Vitis vinifera psbA (Photosystem II protein D1)

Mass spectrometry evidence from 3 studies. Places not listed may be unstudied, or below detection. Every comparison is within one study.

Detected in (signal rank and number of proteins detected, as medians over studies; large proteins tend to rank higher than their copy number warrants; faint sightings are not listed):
leaf | #31 of 2900 (1 study)
leaf (Vitis vinifera with Grapevine red blotch virus) | #32 of 3000 (1 study)
young leaf (Vitis vinifera with Grapevine red blotch virus) | #36 of 2400 (1 study)
young leaf | #39 of 2400 (1 study)
leaf petiole | #81 of 3900 (1 study)
berry mesocarp | #53 of 1400 (1 study)
leaf petiole (Vitis vinifera with Grapevine red blotch virus) | #140 of 4000 (1 study)
berry skin | #73 of 1000 (1 study)
berry skin (Vitis vinifera with Vitis berlandieri with Vitis riparia) | #90 of 1000 (1 study)
berry skin (Vitis vinifera with Vitis labrusca) | #120 of 820 (1 study)

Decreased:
berry mesocarp of Niagara Rosada grapevine; post-veraison vs pre-veraison: quantified only in Pre-veraison (n=3)
berry mesocarp of Niagara Rosada grapevine; post-veraison vs veraison: quantified only in Veraison (n=3)